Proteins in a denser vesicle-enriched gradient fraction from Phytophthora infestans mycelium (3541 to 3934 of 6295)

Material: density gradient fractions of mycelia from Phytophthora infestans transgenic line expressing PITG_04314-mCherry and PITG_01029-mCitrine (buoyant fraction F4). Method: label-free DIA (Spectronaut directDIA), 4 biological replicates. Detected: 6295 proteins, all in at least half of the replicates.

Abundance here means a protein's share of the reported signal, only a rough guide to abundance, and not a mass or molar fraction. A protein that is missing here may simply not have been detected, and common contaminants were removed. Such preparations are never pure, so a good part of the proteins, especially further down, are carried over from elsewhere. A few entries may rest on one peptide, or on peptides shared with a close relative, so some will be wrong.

gene	protein	share (ppm)	detected in
PITG_07727	conserved hypothetical protein	7	4/4
PITG_21607	serine protease family S10, putative	7	4/4
PITG_23065	general transcription factor IIH subunit, putative	7	4/4
PITG_16866	NPP1-like protein	7	4/4
PITG_05941	conserved hypothetical protein	7	4/4
PITG_20205	integrator complex subunit 3, putative	7	4/4
PITG_06127	conserved hypothetical protein	7	4/4
PITG_12211	methionine aminopeptidase, putative	7	4/4
PITG_20715	deoxyribodipyrimidine photolyase, putative	7	4/4
PITG_04505	transmembrane protein, putative	7	4/4
PITG_03763	pre-mRNA-splicing factor SF2-like protein	6.9	4/4
PITG_17378	5'-nucleotidase domain-containing protein, putative	6.9	4/4
PITG_03681	bifunctional folD protein	6.9	4/4
PITG_08179	ATP-binding Cassette (ABC) Superfamily	6.9	4/4
PITG_19191	2-oxoglutarate dehydrogenase, putative	6.9	4/4
PITG_13852	conserved hypothetical protein	6.9	4/4
PITG_13441	phosphatidylinositol kinase (PIK-F)	6.9	4/4
PITG_01257	nucleoporin NUP85-like protein	6.9	4/4
PITG_12194	biotin-protein ligase, putative	6.9	4/4
PITG_18015	glycosyl transferase, putative	6.9	4/4
PITG_16976	conserved hypothetical protein	6.9	4/4
PITG_02035	conserved hypothetical protein	6.8	4/4
PITG_03523	general transcription factor IIH subunit, putative	6.8	4/4
PITG_09447	conserved hypothetical protein	6.8	4/4
PITG_10410	SCP-like extracellular protein	6.8	4/4
PITG_02449	conserved hypothetical protein	6.8	4/4
PITG_01896	conserved hypothetical protein	6.8	4/4
PITG_16179	Rab3 GTPase-activating protein catalytic subunit, putative	6.8	4/4
PITG_01864	conserved hypothetical protein	6.8	4/4
PITG_09866	tRNA (adenine-N(1)-)-methyltransferase non-catalytic subunit trm6, putative	6.8	4/4
PITG_07163	ubiquitin-fold modifier 1 precursor	6.7	4/4
PITG_02842	CDP-alcohol phosphatidyltransferase, putative	6.7	4/4
PITG_11098	conserved hypothetical protein	6.7	4/4
PITG_01287	conserved hypothetical protein	6.7	4/4
PITG_10062	protein kinase, putative	6.7	4/4
PITG_17664	conserved hypothetical protein	6.7	4/4
PITG_02850	conserved hypothetical protein	6.7	4/4
PITG_01401	conserved hypothetical protein	6.7	4/4
PITG_13827	conserved hypothetical protein	6.7	4/4
PITG_11643	voltage-gated potassium channel subunit beta, putative	6.7	4/4
PITG_03853	conserved hypothetical protein	6.7	4/4
PITG_11997	conserved hypothetical protein	6.7	4/4
PITG_13158	double-strand break repair protein, putative	6.7	4/4
PITG_14597	conserved hypothetical protein	6.7	4/4
PITG_04729	conserved hypothetical protein	6.6	4/4
PITG_08324	conserved hypothetical protein	6.6	4/4
PITG_16023	transcription initiation factor TFIID subunit, putative	6.6	4/4
PITG_16203	purine nucleoside phosphorylase 1	6.6	4/4
PITG_05507	conserved hypothetical protein	6.6	4/4
PITG_12873	conserved hypothetical protein	6.6	4/4
PITG_13374	conserved hypothetical protein	6.6	4/4
PITG_11169	histone-binding protein RBBP7	6.6	4/4
PITG_17959	conserved hypothetical protein	6.6	4/4
PITG_14483	conserved hypothetical protein	6.6	4/4
PITG_15409	conserved hypothetical protein	6.6	4/4
PITG_01782	conserved hypothetical protein	6.6	4/4
PITG_10480	translation initiation factor eIF-2B subunit beta, putative	6.6	4/4
PITG_00973	conserved hypothetical protein	6.6	4/4
PITG_00676	transcription factor	6.6	4/4
PITG_16006	conserved hypothetical protein	6.6	4/4
PITG_07915	conserved hypothetical protein	6.6	4/4
PITG_14886	conserved hypothetical protein	6.5	4/4
PITG_06383	conserved hypothetical protein	6.5	4/4
PITG_10023	chromodomain protein, putative	6.5	4/4
PITG_04722	notchless family protein	6.5	4/4
PITG_03559	conserved hypothetical protein	6.5	4/4
PITG_20688	mRNA turnover protein 4	6.5	4/4
PITG_05666	small nuclear ribonucleoprotein E	6.5	4/4
PITG_13004	glucose transporter, putative	6.5	4/4
PITG_12110	peroxisomal targeting signal 1 receptor, putative	6.5	4/4
PITG_08213	carbohydrate-binding protein, putative	6.5	4/4
PITG_17883	condensin complex subunit 3, putative	6.5	4/4
PITG_11752	protein phosphatase 1L-like protein	6.5	4/4
PITG_04644	mRNA cap guanine-N7 methyltransferase, putative	6.5	4/4
PITG_18624	kinesin-like protein	6.5	4/4
PITG_14025	conserved hypothetical protein	6.5	4/4
PITG_06328	Rab8 family GTPase, putative	6.5	4/4
PITG_20330	trafficking protein particle complex subunit 10, putative	6.4	4/4
PITG_03474	conserved hypothetical protein	6.4	4/4
PITG_08087	RNA polymerase II-associated protein 1, putative	6.4	4/4
PITG_03604	conserved hypothetical protein	6.4	4/4
PITG_17782	iron-sulfur cluster assembly protein, putative	6.4	4/4
PITG_23076	NPP1-like protein	6.4	4/4
PITG_07332	conserved hypothetical protein	6.4	4/4
PITG_03118	mRNA decapping enzyme	6.4	4/4
PITG_22319	UDP-glucose 4-epimerase, putative	6.4	4/4
PITG_09593	conserved hypothetical protein	6.4	4/4
PITG_03380	conserved hypothetical protein	6.4	4/4
PITG_12111	conserved hypothetical protein	6.4	4/4
PITG_10202	hypothetical protein	6.4	3/4
PITG_12139	conserved hypothetical protein	6.4	4/4
PITG_03780	tRNA wybutosine-synthesizing protein, putative	6.4	4/4
PITG_11406	conserved hypothetical protein	6.4	4/4
PITG_13999	protein phosphatase 1 regulatory subunit, putative	6.4	4/4
PITG_19157	conserved hypothetical protein	6.4	4/4
PITG_09635	orotidine 5'-phosphate decarboxylase, putative	6.3	4/4
PITG_03012	conserved hypothetical protein	6.3	4/4
PITG_05520	glutamine-dependent NAD(+) synthetase, putative	6.3	4/4
PITG_03796	conserved hypothetical protein	6.3	4/4
PITG_07039	N(4)-(Beta-N-acetylglucosaminyl)-L-asparaginase, putative	6.3	4/4
PITG_01649	AP-2 complex subunit sigma	6.3	4/4
PITG_12661	conserved hypothetical protein	6.3	4/4
PITG_14558	conserved hypothetical protein	6.3	4/4
PITG_18973	conserved hypothetical protein	6.3	4/4
PITG_06616	conserved hypothetical protein	6.3	4/4
PITG_12533	hypothetical protein	6.3	4/4
PITG_05762	Cullin family protein, putative	6.3	4/4
PITG_01280	conserved hypothetical protein	6.3	4/4
PITG_07645	UDP-galactose translocator, putative	6.3	4/4
PITG_00109	DEAD/DEAH box RNA helicase, putative	6.3	4/4
PITG_05689	conserved hypothetical protein	6.3	4/4
PITG_19022	conserved hypothetical protein	6.2	4/4
PITG_17145	conserved hypothetical protein	6.2	4/4
PITG_06376	guanine nucleotide-binding protein G(I)/G(S)/G(T) subunit beta, putative	6.2	4/4
PITG_09567	conserved hypothetical protein	6.2	4/4
PITG_20714	putative E3 ubiquitin-protein ligase MARCH6 (membrane-associated RING finger protein 6), putative	6.2	4/4
PITG_13286	conserved hypothetical protein	6.2	4/4
PITG_13687	pre-mRNA-splicing factor ATP-dependent RNA helicase, putative	6.2	4/4
PITG_06651	adiponectin receptor protein, putative	6.2	4/4
PITG_08327	ubiquitin-conjugating enzyme E2	6.2	4/4
PITG_04764	crinkler (CRN) family protein, putative	6.2	4/4
PITG_06388	conserved hypothetical protein	6.2	4/4
PITG_13726	Ca2 :Cation Antiporter (CaCA) Family	6.2	4/4
PITG_08932	conserved hypothetical protein	6.2	4/4
PITG_01822	SNARE associated Golgi protein, putative	6.2	4/4
PITG_09484	deoxyhypusine hydroxylase, putative	6.2	4/4
PITG_18017	conserved hypothetical protein	6.2	4/4
PITG_18366	choline/Carnitine O-acyltransferase, putative	6.2	4/4
PITG_04535	nuclear LIM factor interactor-interacting protein hyphal form, putative	6.2	4/4
PITG_03846	conserved hypothetical protein	6.2	4/4
PITG_08368	peptidyl-prolyl cis-trans isomerase-like protein	6.1	4/4
PITG_02733	conserved hypothetical protein	6.1	4/4
PITG_16591	Crinkler (CRN) family protein	6.1	4/4
PITG_08800	conserved hypothetical protein	6.1	4/4
PITG_01285	transmembrane protein, putative	6.1	4/4
PITG_06780	conserved hypothetical protein	6.1	4/4
PITG_17003	choline/ethanolamine kinase, putative	6.1	4/4
PITG_02571	conserved hypothetical protein	6.1	4/4
PITG_20520	glycoside hydrolase, putative	6.1	4/4
PITG_17600	conserved hypothetical protein	6.1	4/4
PITG_20017	diacylglycerol O-acyltransferase, putative	6.1	4/4
PITG_01740	conserved hypothetical protein	6	4/4
PITG_14269	transmembrane protein, putative	6	4/4
PITG_19199	arginine N-methyltransferase, putative	6	4/4
PITG_11914	acetyltransferase (GNAT) family protein, putative	6	4/4
PITG_01003	conserved hypothetical protein	6	4/4
PITG_18959	conserved hypothetical protein	6	3/4
PITG_04633	sulfatase-like protein	6	4/4
PITG_15831	5-formyltetrahydrofolate cyclo-ligase, putative	6	4/4
PITG_02199	conserved hypothetical protein	6	4/4
PITG_05559	conserved hypothetical protein	6	4/4
PITG_12667	conserved hypothetical protein	6	4/4
PITG_01444	Argonaute5 (AGO5)	6	4/4
PITG_22763	conserved oligomeric Golgi complex subunit, putative	6	4/4
PITG_01282	conserved hypothetical protein	6	4/4
PITG_08278	avr2 family secreted RxLR effector peptide protein, putative	6	4/4
PITG_14349	Crinkler (CRN) family protein	6	4/4
PITG_01324	conserved hypothetical protein	6	4/4
PITG_10440	conserved hypothetical protein	6	4/4
PITG_09375	cGMP-dependent protein kinase, putative	6	4/4
PITG_00945	conserved hypothetical protein	6	4/4
PITG_00300	3-oxoacyl-	6	4/4
PITG_02001	conserved hypothetical protein	6	4/4
PITG_14084	catechol O-methyltransferase, putative	6	4/4
PITG_01361	conserved hypothetical protein	6	4/4
PITG_07115	ATP-binding Cassette (ABC) Superfamily	5.9	4/4
PITG_10383	conserved hypothetical protein	5.9	4/4
PITG_04426	DNA polymerase alpha-associated DNA helicase A, putative	5.9	4/4
PITG_12274	conserved hypothetical protein	5.9	4/4
PITG_13435	conserved hypothetical protein	5.9	4/4
PITG_10487	conserved hypothetical protein	5.9	4/4
PITG_01710	conserved hypothetical protein	5.9	4/4
PITG_21394	cobalamin synthesis protein, putative	5.9	4/4
PITG_07703	conserved hypothetical protein	5.9	4/4
PITG_07009	conserved hypothetical protein	5.9	4/4
PITG_03646	vacuolar protein-sorting-associated protein, putative	5.9	4/4
PITG_02790	conserved hypothetical protein	5.9	4/4
PITG_02253	isovaleryl-CoA dehydrogenase, putative	5.9	4/4
PITG_10961	conserved hypothetical protein	5.9	4/4
PITG_09768	dentin sialophosphoprotein-like protein	5.9	4/4
PITG_03577	vacuolar protein sorting-associated protein VTA1	5.9	4/4
PITG_02230	conserved hypothetical protein	5.8	4/4
PITG_03454	conserved hypothetical protein	5.8	4/4
PITG_01125	Drug/Metabolite Transporter (DMT) Superfamily	5.8	4/4
PITG_15959	conserved hypothetical protein	5.8	4/4
PITG_07274	mitogen-activated protein kinase	5.8	4/4
PITG_01608	Major Facilitator Superfamily (MFS)	5.8	4/4
PITG_06599	conserved hypothetical protein	5.8	4/4
PITG_12693	conserved hypothetical protein	5.8	4/4
PITG_11057	conserved hypothetical protein	5.8	4/4
PITG_05258	hypothetical protein	5.8	4/4
PITG_04573	conserved hypothetical protein	5.8	4/4
PITG_14945	conserved hypothetical protein	5.8	4/4
PITG_07141	methionyl-tRNA synthetase, putative	5.8	4/4
PITG_10098	conserved hypothetical protein	5.8	4/4
PITG_08455	conserved hypothetical protein	5.8	4/4
PITG_09527	transmembrane protein, putative	5.8	4/4
PITG_11765	conserved hypothetical protein	5.7	4/4
PITG_03330	conserved hypothetical protein	5.7	4/4
PITG_02000	long-chain-fatty-acid-CoA ligase, putative	5.7	4/4
PITG_20631	conserved hypothetical protein	5.7	4/4
PITG_08314	ATP-binding Cassette (ABC) Superfamily	5.7	4/4
PITG_01929	conserved hypothetical protein	5.7	4/4
PITG_03322	prolyl-tRNA synthetase, putative	5.7	4/4
PITG_03721	pyruvate, phosphate dikinase, putative	5.7	4/4
PITG_23159	HECT E3 ubiquitin ligase, putative	5.7	4/4
PITG_00845	3'5'-cyclic nucleotide phosphodiesterase, putative	5.7	4/4
PITG_01206	xaa-Pro aminopeptidase, putative	5.7	4/4
PITG_00502	conserved hypothetical protein	5.7	4/4
PITG_23191	conserved hypothetical protein	5.7	4/4
PITG_08530	conserved hypothetical protein	5.7	4/4
PITG_14757	conserved hypothetical protein	5.7	4/4
PITG_02036	Equilibrative Nucleoside Transporter (ENT) Family	5.7	4/4
PITG_06700	cell division cycle protein 48	5.7	4/4
PITG_06258	conserved hypothetical protein	5.7	4/4
PITG_07102	conserved hypothetical protein	5.6	4/4
PITG_06343	N-terminal acetyltransferase complex ARD1 subunit	5.6	4/4
PITG_11369	conserved hypothetical protein	5.6	4/4
PITG_02037	conserved hypothetical protein	5.6	4/4
PITG_09072	conserved hypothetical protein	5.6	4/4
PITG_17942	ubiquitin activating enzyme, E1 family, putative	5.6	4/4
PITG_18922	conserved hypothetical protein	5.6	4/4
PITG_15310	actin-like protein	5.6	4/4
PITG_00334	conserved hypothetical protein	5.6	4/4
PITG_14701	conserved hypothetical protein	5.6	4/4
PITG_03382	conserved hypothetical protein	5.6	4/4
PITG_05195	conserved hypothetical protein	5.6	4/4
PITG_07145	malonyl-CoA decarboxylase (MCD), putative	5.6	4/4
PITG_00494	Drug/Metabolite Transporter (DMT) Superfamily	5.6	4/4
PITG_07660	transmembrane protein, putative	5.6	4/4
PITG_13988	conserved hypothetical protein	5.6	4/4
PITG_17365	U3 small nucleolar RNA-associated protein, putative	5.5	3/4
PITG_16386	BolA-like protein	5.5	4/4
PITG_06134	conserved hypothetical protein	5.5	4/4
PITG_11100	conserved hypothetical protein	5.5	4/4
PITG_01335	conserved hypothetical protein	5.5	4/4
PITG_12153	myosin-like protein	5.5	4/4
PITG_03571	phosphatidylinositol kinase (PIK-L3)	5.5	4/4
PITG_05955	serine protease family S09X, putative	5.5	4/4
PITG_04105	conserved hypothetical protein	5.5	4/4
PITG_07136	serine protease family S33, putative	5.5	4/4
PITG_06706	conserved hypothetical protein	5.5	4/4
PITG_02510	conserved hypothetical protein	5.5	4/4
PITG_12192	conserved hypothetical protein	5.5	4/4
PITG_03860	HECT E3 ubiquitin ligase, putative	5.5	4/4
PITG_04090	avrblb2 family secreted RxLR effector peptide protein, putative	5.5	4/4
PITG_13717	transmembrane protein, putative	5.5	4/4
PITG_04624	conserved hypothetical protein	5.5	4/4
PITG_05338	protein kinase	5.5	4/4
PITG_10519	pantoate beta-alanine ligase, putative	5.5	4/4
PITG_14988	prefoldin subunit, putative	5.5	4/4
PITG_17484	Drug/Metabolite Transporter (DMT) Superfamily	5.5	4/4
PITG_06715	serine/threonine-protein phosphatase PP2A catalytic subunit	5.5	4/4
PITG_03606	conserved oligomeric Golgi complex subunit, putative	5.5	4/4
PITG_02027	conserved hypothetical protein	5.4	4/4
PITG_14198	pre-mRNA-splicing factor 38B, putative	5.4	4/4
PITG_03267	conserved hypothetical protein	5.4	4/4
PITG_21600	conserved hypothetical protein	5.4	4/4
PITG_11888	conserved hypothetical protein	5.4	4/4
PITG_23075	NPP1-like protein	5.4	3/4
PITG_18826	Crinkler (CRN) family protein	5.4	4/4
PITG_08669	3-methyl-2-oxobutanoate hydroxymethyltransferase	5.4	4/4
PITG_20377	tRNA pseudouridine synthase	5.4	4/4
PITG_16904	protein kinase, putative	5.4	4/4
PITG_15445	conserved hypothetical protein	5.4	4/4
PITG_04488	hypothetical protein	5.4	4/4
PITG_04509	conserved hypothetical protein	5.4	4/4
PITG_04931	conserved hypothetical protein	5.4	4/4
PITG_12548	type I inositol-3,4-bisphosphate 4-phosphatase, putative	5.4	4/4
PITG_01946	ras family GTPase, putative	5.4	4/4
PITG_11119	conserved hypothetical protein	5.4	4/4
PITG_18276	conserved hypothetical protein	5.4	4/4
PITG_11366	F-actin-capping protein subunit beta, putative	5.4	4/4
PITG_18452	thioredoxin reductase 1	5.4	4/4
PITG_04710	conserved hypothetical protein	5.4	4/4
PITG_01678	conserved hypothetical protein	5.4	4/4
PITG_14911	mitochondrial folate transporter/carrier, putative	5.3	4/4
PITG_02796	myosin-like protein	5.3	4/4
PITG_08009	conserved hypothetical protein	5.3	4/4
PITG_03298	conserved hypothetical protein	5.3	4/4
PITG_08446	conserved hypothetical protein	5.3	4/4
PITG_05423	DNA-dependent protein kinase catalytic subunit, putative	5.3	4/4
PITG_03879	conserved hypothetical protein	5.3	4/4
PITG_05317	transcriptional adapter 2-alpha, putative	5.3	4/4
PITG_23142	peptidylprolyl isomerase	5.3	4/4
PITG_07991	glutamate-cysteine ligase catalytic subunit, putative	5.3	4/4
PITG_10275	conserved hypothetical protein	5.3	4/4
PITG_07061	ubiquitin-conjugating enzyme E2, putative	5.3	4/4
PITG_16018	deoxyribose-phosphate aldolase	5.3	4/4
PITG_04485	conserved hypothetical protein	5.3	4/4
PITG_06966	conserved hypothetical protein	5.3	4/4
PITG_05667	vacuolar protein sorting-associated protein, putative	5.3	4/4
PITG_16555	GTP-binding protein, putative	5.3	4/4
PITG_03104	conserved hypothetical protein	5.2	4/4
PITG_10351	conserved hypothetical protein	5.2	4/4
PITG_02945	conserved hypothetical protein	5.2	4/4
PITG_16137	conserved hypothetical protein	5.2	4/4
PITG_03045	conserved hypothetical protein	5.2	4/4
PITG_12518	conserved hypothetical protein	5.2	4/4
PITG_03840	endomembrane protein 70-like protein, putative	5.2	4/4
PITG_04908	conserved hypothetical protein	5.2	4/4
PITG_13862	conserved hypothetical protein	5.2	4/4
PITG_05448	conserved hypothetical protein	5.2	4/4
PITG_12843	rab proteins geranylgeranyltransferase component A, putative	5.2	4/4
PITG_02958	conserved hypothetical protein	5.2	4/4
PITG_01718	cryptochrome, putative	5.2	4/4
PITG_09829	conserved hypothetical protein	5.2	4/4
PITG_06178	conserved hypothetical protein	5.2	4/4
PITG_03775	protein kinase, putative	5.2	4/4
PITG_06011	3'(2'),5'-bisphosphate nucleotidase, putative	5.2	4/4
PITG_07409	conserved hypothetical protein	5.2	4/4
PITG_04918	alanyl-tRNA synthetase, putative	5.2	4/4
PITG_12292	rRNA-processing protein, putative	5.2	4/4
PITG_03505	conserved hypothetical protein	5.2	4/4
PITG_03778	Poly(A) polymerase, putative	5.2	4/4
PITG_02894	selenoprotein O, putative	5.2	4/4
PITG_01242	condensin complex subunit 2, putative	5.2	4/4
PITG_09744	CUG-BP- and ETR-3-like factor, putative	5.2	4/4
PITG_13134	conserved hypothetical protein	5.2	4/4
PITG_17097	conserved hypothetical protein	5.1	4/4
PITG_17690	conserved hypothetical protein	5.1	4/4
PITG_16077	D-isomer specific 2-hydroxyacid dehydrogenase, putative	5.1	4/4
PITG_02456	conserved hypothetical protein	5.1	4/4
PITG_02392	conserved hypothetical protein	5.1	4/4
PITG_07582	conserved hypothetical protein	5.1	4/4
PITG_14067	zinc (Zn2)-Iron (Fe2) Permease (ZIP) family	5.1	4/4
PITG_17527	crinkler (CRN) family protein, putative	5.1	4/4
PITG_14189	conserved hypothetical protein	5.1	3/4
PITG_01526	dual specificity mitogen-activated protein kinase kinase, putative	5.1	4/4
PITG_08481	regulator of chromosome condensation (RCC1)-like protein	5.1	4/4
PITG_17157	conserved hypothetical protein	5.1	4/4
PITG_19474	cobalamin adenosyltransferase, putative	5.1	4/4
PITG_12852	conserved hypothetical protein	5.1	4/4
PITG_06202	conserved hypothetical protein	5.1	4/4
PITG_16506	conserved hypothetical protein	5.1	4/4
PITG_01291		5.1	4/4
PITG_03323	integrator complex subunit, putative	5.1	4/4
PITG_01662	conserved hypothetical protein	5.1	4/4
PITG_11090	conserved hypothetical protein	5.1	4/4
PITG_11971	conserved hypothetical protein	5.1	4/4
PITG_00180	conserved hypothetical protein	5.1	4/4
PITG_06873	aspartyl-tRNA synthetase, putative	5	4/4
PITG_12183	double stranded RNA binding, putative	5	4/4
PITG_09987	tRNA pseudouridine synthase, putative	5	4/4
PITG_06558	conserved hypothetical protein	5	4/4
PITG_14365	conserved hypothetical protein	5	4/4
PITG_01471	beta-mannosidase, putative	5	4/4
PITG_17701	conserved hypothetical protein	5	4/4
PITG_16645	conserved hypothetical protein	5	4/4
PITG_10302	Sulfate Permease (SulP) Family	5	4/4
PITG_04690	pyridine nucleotide-disulphide oxidoreductase, putative	5	4/4
PITG_08135	D-aspartate oxidase, putative	4.9	4/4
PITG_16658	DNA-directed RNA polymerases I and III 40 kDa polypeptide	4.9	4/4
PITG_05476	flavin-binding monooxygenase-like protein	4.9	4/4
PITG_19817	conserved hypothetical protein	4.9	4/4
PITG_03355	conserved hypothetical protein	4.9	4/4
PITG_07833	hypothetical protein	4.9	4/4
PITG_10593	conserved hypothetical protein	4.9	4/4
PITG_00952	conserved hypothetical protein	4.9	4/4
PITG_19347	Crinkler (CRN) family protein	4.9	4/4
PITG_07140	conserved hypothetical protein	4.9	4/4
PITG_10418	conserved hypothetical protein	4.9	4/4
PITG_01621	conserved oligomeric Golgi complex subunit 5, putative	4.9	4/4
PITG_01949	glycosyl hydrolase, putative	4.9	4/4
PITG_10635	conserved hypothetical protein	4.9	4/4
PITG_17768	retinol dehydrogenase, putative	4.9	4/4
PITG_14132	conserved hypothetical protein	4.9	4/4
PITG_08186	conserved hypothetical protein	4.9	4/4
PITG_01602	conserved hypothetical protein	4.9	4/4
PITG_17781	conserved hypothetical protein	4.9	4/4
PITG_17161	conserved hypothetical protein	4.9	4/4
PITG_02683	calcineurin-like phosphoesterase, putative	4.9	4/4
PITG_15565	conserved hypothetical protein	4.9	4/4
PITG_11087	conserved hypothetical protein	4.8	3/4
PITG_17110	conserved hypothetical protein	4.8	4/4
PITG_19589	Crinkler (CRN) family protein	4.8	3/4
PITG_03795	conserved hypothetical protein	4.8	4/4
PITG_08205	methionyl-tRNA formyltransferase, putative	4.8	4/4
PITG_11323	conserved hypothetical protein	4.8	4/4
PITG_10471	conserved hypothetical protein	4.8	4/4
PITG_18579	kinesin-like protein	4.8	4/4
PITG_10735	conserved hypothetical protein	4.8	4/4
PITG_09705	SUMO-conjugating enzyme (SCE), putative	4.8	4/4
PITG_03650	conserved hypothetical protein	4.8	4/4
PITG_07423	conserved hypothetical protein	4.8	4/4
PITG_11466	tubby-like protein	4.8	4/4
PITG_01164	glucan 1,3-beta-glucosidase, putative	4.8	4/4
PITG_17401	conserved hypothetical protein	4.8	4/4
PITG_05286	conserved hypothetical protein	4.8	4/4
PITG_08675	conserved hypothetical protein	4.8	4/4
PITG_16013	conserved hypothetical protein	4.8	4/4
PITG_12149	conserved hypothetical protein	4.8	4/4
PITG_13270	palmitoyltransferase, putative	4.8	4/4
PITG_09376	conserved hypothetical protein	4.8	4/4